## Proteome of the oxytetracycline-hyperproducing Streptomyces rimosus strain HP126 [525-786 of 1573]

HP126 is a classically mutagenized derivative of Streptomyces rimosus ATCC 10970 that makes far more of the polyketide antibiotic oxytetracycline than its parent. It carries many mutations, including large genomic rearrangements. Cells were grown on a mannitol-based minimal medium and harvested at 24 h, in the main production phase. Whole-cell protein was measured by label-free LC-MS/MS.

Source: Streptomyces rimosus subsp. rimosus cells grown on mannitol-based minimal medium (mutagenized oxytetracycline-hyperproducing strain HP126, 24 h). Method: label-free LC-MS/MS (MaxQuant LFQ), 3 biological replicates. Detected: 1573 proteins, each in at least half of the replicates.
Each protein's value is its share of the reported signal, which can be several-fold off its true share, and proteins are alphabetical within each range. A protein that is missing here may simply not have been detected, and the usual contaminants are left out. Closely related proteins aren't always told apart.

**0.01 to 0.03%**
- SRIMR7_00095 Uncharacterized protein
- SRIMR7_00440 Pyridoxamine 5-phosphate oxidase
- SRIMR7_00515 Trans-aconitate 2-methyltransferase
- SRIMR7_00905 Cold shock protein CspV
- SRIMR7_01005 Uncharacterized protein
- SRIMR7_01155 Undecaprenyl-phosphate mannosyltransferase
- SRIMR7_01250 Enolase
- SRIMR7_01325 DNA-binding protein
- SRIMR7_02385 Multidrug resistance protein 3
- SRIMR7_02400 Actinorhodin polyketide putative beta-ketoacyl synthase 2
- SRIMR7_02410 Asparagine synthetase [glutamine-hydrolyzing] 3
- SRIMR7_02530 Geranyl diphosphate 2-C-methyltransferase
- SRIMR7_02540 Major membrane protein I
- SRIMR7_02745 ANTAR domain protein
- SRIMR7_04425 YjbQ family protein
- SRIMR7_04780 DUF11 domain-containing protein
- SRIMR7_04930 DUF5129 domain-containing protein
- SRIMR7_05770 Putrescine aminotransferase
- SRIMR7_05795 Squalene--hopene cyclase
- SRIMR7_05860 Isopentenyl-diphosphate Delta-isomerase
- SRIMR7_06095 YciI-like protein
- SRIMR7_06690 T-protein
- SRIMR7_07185 Polyketide cyclase / dehydrase and lipid transport
- SRIMR7_07225 Crotonyl-CoA reductase
- SRIMR7_07245 Acyl-CoA dehydrogenase
- SRIMR7_07260 Glycerate 2-kinase
- SRIMR7_07380 F420-dependent glucose-6-phosphate dehydrogenase
- SRIMR7_07390 General stress protein 16U
- SRIMR7_07410 Cold shock protein ScoF
- SRIMR7_07925 Long-chain-fatty-acid--CoA ligase
- SRIMR7_07930 Acetyl-coenzyme A synthetase
- SRIMR7_07940 PRC domain containing protein
- SRIMR7_08150 Fatty acyl-CoA reductase
- SRIMR7_08165 Diguanylate cyclase
- SRIMR7_08185 Methionine aminopeptidase 1
- SRIMR7_08335 Putative aliphatic sulfonates-binding protein precursor
- SRIMR7_08410 dTDP-glucose 4,6-dehydratase
- SRIMR7_08585 Peptide methionine sulfoxide reductase MsrB
- SRIMR7_08590 UDP-N-acetylmuramate--L-alanine ligase
- SRIMR7_08760 3-oxoadipyl-CoA/3-oxo-5,6-dehydrosuberyl-CoA thiolase
- SRIMR7_08765 Fatty acid oxidation complex subunit alpha
- SRIMR7_09025 Ornithine carbamoyltransferase
- SRIMR7_09495 L-noviosyl transferase
- SRIMR7_09920 Transcriptional regulatory protein TcrA
- SRIMR7_09925 Uncharacterized protein
- SRIMR7_09965 27 kDa antigen Cfp30B
- SRIMR7_09980 Phosphodiesterase
- SRIMR7_10465 Response regulator PleD
- SRIMR7_10470 Sensor histidine kinase RcsC
- SRIMR7_10670 WXG domain conatining protein
- SRIMR7_10725 Ribosome maturation factor RimP
- SRIMR7_10760 4-hydroxy-3-methylbut-2-en-1-yl diphosphate synthase
- SRIMR7_10925 Aminodeoxyfutalosine deaminase
- SRIMR7_11015 Uridylate kinase
- SRIMR7_11270 DUF177 domain-containing protein
- SRIMR7_11300 50S ribosomal protein L28
- SRIMR7_11360 3-isopropylmalate dehydratase small subunit
- SRIMR7_11575 Branched-chain-amino-acid aminotransferase
- SRIMR7_11760 DNA ligase
- SRIMR7_11885 putative D,D-dipeptide-binding periplasmic protein DdpA precursor
- SRIMR7_12235 Catalase
- SRIMR7_12405 transcriptional repressor MprA
- SRIMR7_12440 Glyoxalase/Bleomycin resistance protein/Dioxygenase superfamily protein
- SRIMR7_12505 3-hydroxybutyryl-CoA dehydrogenase
- SRIMR7_12695 Tyrocidine synthase 3
- SRIMR7_12860 sensory histidine kinase CreC
- SRIMR7_12925 NB-ARC domain protein
- SRIMR7_13025 Alcohol dehydrogenase
- SRIMR7_13300 Glucosamine-6-phosphate deaminase
- SRIMR7_13420 3-phosphoshikimate 1-carboxyvinyltransferase
- SRIMR7_13490 Uncharacterized protein
- SRIMR7_13680 putative HTH-type transcriptional regulator TtgW
- SRIMR7_13830 LOG family protein YvdD
- SRIMR7_13850 LL-diaminopimelate aminotransferase
- SRIMR7_14135 Polyphosphate glucokinase
- SRIMR7_14455 Enamine/imine deaminase
- SRIMR7_14495 Phosphoenolpyruvate carboxykinase
- SRIMR7_14640 Putative L,D-transpeptidase LppS precursor
- SRIMR7_14675 Bifunctional ligase/repressor BirA
- SRIMR7_14680 putative propionyl-CoA carboxylase beta chain 5
- SRIMR7_14765 NAD(P)H dehydrogenase (quinone)
- SRIMR7_14775 Purine nucleoside phosphorylase
- SRIMR7_14805 Secreted protein
- SRIMR7_14810 Deoxyribose-phosphate aldolase
- SRIMR7_14820 NAD/NADP-dependent betaine aldehyde dehydrogenase
- SRIMR7_14910 Pyrimidine-nucleoside phosphorylase
- SRIMR7_14955 N-acylneuraminate cytidylyltransferase
- SRIMR7_15070 Beta-hexosaminidase
- SRIMR7_15495 Methylmalonyl-CoA mutase
- SRIMR7_15825 Citrate synthase 1
- SRIMR7_15970 General stress protein 69
- SRIMR7_16055 Cold shock-like protein CspD
- SRIMR7_16485 Mycothiol acetyltransferase
- SRIMR7_16535 NAD(P)H azoreductase
- SRIMR7_16630 Ferric nitrobindin-like protein
- SRIMR7_16655 Aminomethyltransferase
- SRIMR7_16675 Enhanced intracellular survival protein
- SRIMR7_16680 Ankyrin repeats (3 copies)
- SRIMR7_16815 Putative pit accessory protein
- SRIMR7_16935 Pyrroline-5-carboxylate reductase
- SRIMR7_16995 Dihydroxy-acid dehydratase
- SRIMR7_17310 Hypoxanthine phosphoribosyltransferase
- SRIMR7_17320 Coenzyme F420 biosynthesis-associated protein
- SRIMR7_17665 Ribosomal RNA small subunit methyltransferase C
- SRIMR7_17680 Serine-protein kinase RsbW
- SRIMR7_18405 tRNA adenosine deaminase-associated protein
- SRIMR7_19485 Soluble hydrogenase 42 kDa subunit
- SRIMR7_19570 30S ribosomal protein S18
- SRIMR7_19590 Lipid II:glycine glycyltransferase
- SRIMR7_19595 alanine racemase
- SRIMR7_19680 putative chromosome-partitioning protein ParB
- SRIMR7_19695 R3H domain protein
- SRIMR7_19840 Serine/threonine-protein kinase PknB
- SRIMR7_19855 PP2C-family Ser/Thr phosphatase
- SRIMR7_20065 3-methyl-2-oxobutanoate dehydrogenase subunit alpha
- SRIMR7_20145 UDP-glucose 6-dehydrogenase YwqF
- SRIMR7_20280 Putative restriction endonuclease domain-containing protein
- SRIMR7_20445 Alkaline phosphatase precursor
- SRIMR7_20490 acyl carrier protein
- SRIMR7_20510 alanine dehydrogenase
- SRIMR7_20605 putative HTH-type transcriptional regulator
- SRIMR7_20760 putative N-succinyldiaminopimelate aminotransferase DapC
- SRIMR7_20790 Orotate phosphoribosyltransferase
- SRIMR7_21095 Amidophosphoribosyltransferase precursor
- SRIMR7_21100 Phosphoribosylformylglycinamidine cyclo-ligase
- SRIMR7_21110 Valine dehydrogenase
- SRIMR7_21565 putative glycosyl hydrolase
- SRIMR7_21585 Uncharacterized protein
- SRIMR7_21590 Uncharacterized protein
- SRIMR7_21630 NADP-dependent 3-hydroxy acid dehydrogenase YdfG
- SRIMR7_21870 Aminodeoxyfutalosine synthase
- SRIMR7_21880 Putative restriction endonuclease domain-containing protein
- SRIMR7_21930 NADH-quinone oxidoreductase subunit C 1
- SRIMR7_21935 NADH-quinone oxidoreductase subunit 4
- SRIMR7_21945 NADH-quinone oxidoreductase subunit 1
- SRIMR7_21960 NADH-quinone oxidoreductase subunit 9
- SRIMR7_22185 50S ribosomal protein L33 2
- SRIMR7_22410 50S ribosomal protein L30
- SRIMR7_22420 preprotein translocase subunit SecY
- SRIMR7_22520 Bifunctional NAD(P)H-hydrate repair enzyme Nnr
- SRIMR7_23900 Putative L,D-transpeptidase LppS precursor
- SRIMR7_24345 C2H2-type domain-containing protein
- SRIMR7_24400 UDP-glucose 4-epimerase
- SRIMR7_24585 Secreted protein
- SRIMR7_24600 Resuscitation-promoting factor RpfA precursor
- SRIMR7_24720 Putative cystathionine beta-synthase
- SRIMR7_24900 Sensory transduction protein regX3
- SRIMR7_24920 N5-carboxyaminoimidazole ribonucleotide synthase
- SRIMR7_25095 UPF0434 protein SRIMR7_25095
- SRIMR7_25110 ferrous iron efflux protein F
- SRIMR7_25185 DNA-binding response regulator MtrA
- SRIMR7_25670 Nicotinate phosphoribosyltransferase pncB1
- SRIMR7_25690 CysO-cysteine peptidase
- SRIMR7_25715 Sulfur carrier protein CysO
- SRIMR7_25745 Ribonuclease PH
- SRIMR7_25760 dITP/XTP pyrophosphatase
- SRIMR7_25800 DUF3618 domain-containing protein
- SRIMR7_26010 SPFH domain / Band 7 family protein
- SRIMR7_26250 Glutamine--fructose-6-phosphate aminotransferase [isomerizing]
- SRIMR7_26265 Acyl-CoA dehydrogenase
- SRIMR7_26310 ATP-binding protein
- SRIMR7_26805 Xanthine dehydrogenase molybdenum-binding subunit
- SRIMR7_26810 4-hydroxybenzoyl-CoA reductase subunit beta
- SRIMR7_26940 Aminopeptidase N
- SRIMR7_26945 DSBA-like thioredoxin domain protein
- SRIMR7_27180
- SRIMR7_27235 Ribosomal silencing factor RsfS
- SRIMR7_27350 Elongation factor 4
- SRIMR7_27430 HIT-like protein
- SRIMR7_27470 PhoH-like protein
- SRIMR7_27680 acetyltransferase
- SRIMR7_27815 Ferritin-like domain-containing protein
- SRIMR7_27910 Rhodocoxin reductase
- SRIMR7_27935 YtxH domain-containing protein
- SRIMR7_28170 3-oxoacyl-[acyl-carrier-protein] synthase 2
- SRIMR7_28185 Malonyl CoA-acyl carrier protein transacylase
- SRIMR7_28210 General stress protein 69
- SRIMR7_28275 Putative peroxiredoxin
- SRIMR7_28680 Prenyltransferase and squalene oxidase repeat protein
- SRIMR7_28965 Phosphatase
- SRIMR7_29640 prephenate dehydrogenase
- SRIMR7_29685 Daunorubicin/doxorubicin resistance ABC transporter permease protein DrrB
- SRIMR7_29690 Daunorubicin/doxorubicin resistance ATP-binding protein DrrA
- SRIMR7_29830 glycogen branching enzyme
- SRIMR7_29910 DUF397 domain-containing protein
- SRIMR7_30015 DUF4191 domain-containing protein
- SRIMR7_30190 PspA-associated domain-containing protein
- SRIMR7_30255 Cytochrome c oxidase subunit 1
- SRIMR7_30280 Menaquinol-cytochrome c reductase cytochrome c subunit
- SRIMR7_30290 Cytochrome b6
- SRIMR7_30305 DNA-binding transcriptional regulator AsnC
- SRIMR7_30360 Polyketide cyclase / dehydrase and lipid transport
- SRIMR7_30375 Glucokinase
- SRIMR7_30395 Thermostable monoacylglycerol lipase
- SRIMR7_30505 5,10-methylenetetrahydrofolate reductase
- SRIMR7_30600 UDP-N-acetylmuramoyl-L-alanyl-D-glutamate--2,6-diaminopimelate ligase
- SRIMR7_30605 UDP-N-acetylmuramoyl-tripeptide--D-alanyl-D-alanine ligase
- SRIMR7_30625 UDP-N-acetylglucosamine--N-acetylmuramyl-(pentapeptide) pyrophosphoryl-undecaprenol N-acetylglucosamine transferase
- SRIMR7_30670 RNA polymerase-binding transcription factor DksA
- SRIMR7_30715 Disulfide bond formation protein D precursor
- SRIMR7_30775 Histidinol dehydrogenase
- SRIMR7_30810 Imidazole glycerol phosphate synthase subunit HisF
- SRIMR7_30865 Mycothiol-dependent maleylpyruvate isomerase metal-binding domain-containing protein
- SRIMR7_31020 Proteins of 100 residues with WXG
- SRIMR7_31120 putative transcriptional regulatory protein pdtaR
- SRIMR7_31285 Glycerophosphoryl diester phosphodiesterase
- SRIMR7_31290 UvrABC system protein B
- SRIMR7_31345 Ribose operon repressor
- SRIMR7_31530 3-phenylpropionate/cinnamic acid dioxygenase ferredoxin subunit
- SRIMR7_31620 Uncharacterized protein
- SRIMR7_31750 Proline iminopeptidase
- SRIMR7_31765 Phytanoyl-CoA dioxygenase (PhyH)
- SRIMR7_31860 Alpha/beta hydrolase family protein
- SRIMR7_31870 Glyoxalase-like domain protein
- SRIMR7_32010 Tyrosine--tRNA ligase
- SRIMR7_32125 putative ABC transporter ATP-binding protein YlmA
- SRIMR7_32180 Tetratricopeptide repeat protein
- SRIMR7_32210 putative hydrolase YutF
- SRIMR7_32405
- SRIMR7_32515 Gas vesicle structural protein
- SRIMR7_33125 DUF1611 domain-containing protein
- SRIMR7_33215 DUF3090 domain-containing protein
- SRIMR7_33340 Glycerol kinase
- SRIMR7_33375 Transcriptional regulatory protein LiaR
- SRIMR7_33390 tRNA (adenine(58)-N(1))-methyltransferase TrmI
- SRIMR7_33410 Depupylase
- SRIMR7_33445 FK506-binding protein
- SRIMR7_33450 FK506-binding protein
- SRIMR7_33510 5-3 exonuclease
- SRIMR7_33610 50S ribosomal protein L35
- SRIMR7_33660 3-hydroxybutyryl-CoA dehydrogenase
- SRIMR7_33860 Acetylornithine aminotransferase
- SRIMR7_34005 Uroporphyrinogen-III C-methyltransferase
- SRIMR7_34160 Lactonase, 7-bladed beta-propeller
- SRIMR7_34210 putative transcriptional regulatory protein
- SRIMR7_34235 preprotein translocase subunit SecD
- SRIMR7_34380 Aspartate carbamoyltransferase
- SRIMR7_34470 Methionyl-tRNA formyltransferase
- SRIMR7_34480 Ribulose-phosphate 3-epimerase
- SRIMR7_34610 6,7-dimethyl-8-ribityllumazine synthase
- SRIMR7_34620 ATP phosphoribosyltransferase
- SRIMR7_34780 DinB superfamily protein
- SRIMR7_34890 Maleylpyruvate isomerase family mycothiol-dependent enzyme
- SRIMR7_35330 Asparagine synthetase [glutamine-hydrolyzing] 3
- SRIMR7_35400 27 kDa antigen Cfp30B
- SRIMR7_35870 BFN domain-containing protein
- SRIMR7_36105 Short-chain reductase protein NovJ
- SRIMR7_36195 Hydroperoxy fatty acid reductase gpx1
- SRIMR7_36405 Flavin reductase like domain protein
- SRIMR7_36700 Fatty acyl-CoA reductase
- SRIMR7_36805 DUF6895 domain-containing protein
- SRIMR7_36895 4-aminobutyrate aminotransferase PuuE
- SRIMR7_36925 Linear gramicidin synthase subunit D
- SRIMR7_36960 Lactate 2-monooxygenase
- SRIMR7_37675 Mycothiol-dependent maleylpyruvate isomerase metal-binding domain-containing protein
- SRIMR7_37905 Cobyrinic acid A,C-diamide synthase
- SRIMR7_37910 UDP-N-acetylmuramoyl-L-alanyl-D-glutamate synthetase
- SRIMR7_39055 Calerythrin
- SRIMR7_39335 RsbT co-antagonist protein RsbRA
- SRIMR7_39910 Diacetyl reductase [(S)-acetoin forming]
- SRIMR7_40370 Argininosuccinate synthase
- SRIMR7_41410 Leupeptin-inactivating enzyme 1 precursor